**OBE1, Protein OBERON 1, Arabidopsis thaliana [Q9S736]**

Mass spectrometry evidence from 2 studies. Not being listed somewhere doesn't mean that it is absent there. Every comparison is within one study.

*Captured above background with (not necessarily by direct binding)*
CHR4 pull-down vs YFP alone [GFP-trap pull-downs from nuclei of Arabidopsis thaliana shoot tissue]: 19x (n=3)
AP1 pull-down vs YFP alone [GFP-trap pull-downs from nuclei of Arabidopsis thaliana shoot tissue]: 19x (n=3)

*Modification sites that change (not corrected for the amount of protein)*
K314 ubiquitination (K-ε-GG) (Q9S736): dexamethasone (10 µM, 6 h, VND7 induction) vs mock, in VND7-VP16-GR line [10-day-old Arabidopsis thaliana seedlings]: quantified only in VND7 mock (n=4)